Bos taurus ADD1 (Adducin 1)

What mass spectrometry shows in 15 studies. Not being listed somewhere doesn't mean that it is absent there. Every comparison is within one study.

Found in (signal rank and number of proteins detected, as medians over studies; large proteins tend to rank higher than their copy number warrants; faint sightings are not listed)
cerebral cortex  rank 100 of 1200 (1 study)
arcuate nucleus  rank 260 of 4300 (1 study)
kidney  rank 490 of 5200 (1 study)
testis  rank 570 of 4400 (1 study)
anterior pituitary  rank 870 of 3800 (1 study)
peripheral blood lymphocytes  rank 620 of 1900 (1 study)
corpus luteum  rank 860 of 1700 (1 study)
submandibular gland  rank 1200 of 3100 (1 study)
endometrial epithelial cells  rank 1100 of 1700 (1 study)
myoblasts  rank 2000 of 4800 (1 study)
rumen epithelium  rank 1600 of 3000 (1 study)
granulosa cells  rank 2700 of 4100 (1 study)

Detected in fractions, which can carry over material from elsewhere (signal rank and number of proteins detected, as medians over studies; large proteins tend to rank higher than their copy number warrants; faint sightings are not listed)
ovarian cortex, decellularized extracellular matrix  rank 450 of 1900 (1 study)
endometrium, decellularized extracellular matrix  rank 460 of 1900 (1 study)
ovarian medulla, decellularized extracellular matrix  rank 610 of 2200 (1 study)
oviduct, decellularized extracellular matrix  rank 730 of 2500 (1 study)
heart, mitochondria  rank 920 of 3500 (1 study)
rod outer segments, membranes  rank 880 of 2900 (1 study)

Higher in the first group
conventional differentiation medium vs undifferentiated myoblasts in myoblast medium [primary bovine myoblast lines derived from skeletal muscle and expanded in culture]: 2.4x (n=2)

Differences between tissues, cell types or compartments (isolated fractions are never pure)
endometrium vs oviduct [Bos taurus decellularized extracellular matrix]: 1.6x higher (n=10)